# Polar metabolites in mouse liver extracted with a methanol, ammonium acetate and ascorbate buffer

Small pieces of flash-frozen liver from C57BL/6 mice were extracted in cold 80% methanol containing ammonium acetate and sodium ascorbate. The extracts were profiled by HILIC LC-MS on an Orbitrap. The work aimed to optimise detection of redox-active metabolites such as glutathione, NAD(P)H and their oxidised forms, and ascorbate was added to the buffer as an antioxidant to limit oxidation during extraction.

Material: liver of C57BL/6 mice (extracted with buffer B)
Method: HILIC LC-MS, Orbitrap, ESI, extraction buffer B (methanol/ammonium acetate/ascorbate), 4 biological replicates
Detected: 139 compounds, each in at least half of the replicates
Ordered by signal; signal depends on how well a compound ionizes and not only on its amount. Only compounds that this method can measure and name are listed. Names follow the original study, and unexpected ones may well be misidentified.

Betaine; Taurine; Lactic acid; Glutathione; Glycerophosphocholine; Glutamine; CAR 2:0; Carnitine; Phosphocholine; Histidine; Nicotinamide; Creatine; CAR 4:0; Hypoxanthine; Proline; Inosine.
Glutathione disulfide; Xanthine; Malic acid; NAD+; Phenylalanine; Uric acid; Alanine; CAR 3:0; S-Adenosylmethionine; AMP; Glutamic acid; Glycerol 3-phosphate; S-Adenosylhomocysteine; Glyceric acid; Leucine; Lysine.
N-Acetylglutamine; Uracil; UMP; Adenosine; Glucose; Isoleucine; Succinic acid; Tyrosine; Valine; Dimethylglycine; Methionine; Tryptophan; CAR 5:0; Aspartic acid; Arginine; Pantothenic acid.
Threonine; IMP; 3-Hydroxybutyric acid; ADP; Citrulline; Hydroxyproline or 5-Aminolevulinic acid; Adenine; Ornithine; Creatinine; UDP-N-acetylglucosamine; N-Acetylglutamic acid; 2-Hydroxyglutaric acid; Pipecolic acid; UDP; Fructose 6-phosphate or Glucose 1-phosphate; Glucose 6-phosphate.
Fumaric acid; GMP; UDP-hexose; beta-Alanine; 2-Hydroxybutyric acid; Asymmetric dimethylarginine; NADP+; Xanthosine; 2-Aminobutyric acid; Coenzyme A; Sedoheptulose 7-phosphate; GABA; Acetyl-CoA; NADH; Guanidoacetic acid; Phosphoethanolamine.
Choline; Glycine; Asparagine; Serine; Itaconic acid; 3-Ureidopropionic acid; 2-Aminoadipic acid; Hypotaurine; Sarcosine; Guanosine; Citric acid; Saccharopine; Uridine; N-Acetylserine; Homocitrulline; ATP.
Cystathionine; Phosphocreatine; Pseudouridine; Guanine; 3-Phosphoglyceric acid; N2-Acetyllysine; Pyruvic acid; Dihydroxyacetone phosphate; NADPH; Deoxycytidine; Argininosuccinic acid; Cytidine; Anserine; N-Acetylornithine; Erythrose 4-phosphate; 5'-Methylthioadenosine.
CMP; Methionine sulfoxide; gamma-Glutamylalanine; Carnosine; Ribose 1-phosphate; 2-Oxoglutaric acid; N-Acetylaspartic acid; 4-Aminobenzoic acid; Kynurenine; GDP; 6-Phosphogluconic acid; N-Formylmethionine; Orotic acid; cis-Aconitic acid; Ribose 5-phosphate or Ribulose 5-phosphate; N-Acetylphenylalanine: found in 3 of 4.
cAMP; N-Acetylmethionine; AICAR; Fructose 1,6-bisphosphate; Phosphoenolpyruvic acid; N-Acetylcysteine; Carbamoylaspartic acid; UTP: found in 2 of 4; CDP: found in 3 of 4; Glyceraldehyde 3-phosphate: found in 2 of 4; Biotin: found in 2 of 4.

Betaine, taurine, glycerophosphocholine, glutathione, carnitine and acetylcarnitine are among the most intense metabolites, which fits liver's roles in one-carbon metabolism, bile acid conjugation, choline handling and fatty acid oxidation. Urea cycle intermediates, including citrulline, ornithine and argininosuccinic acid, are also detected.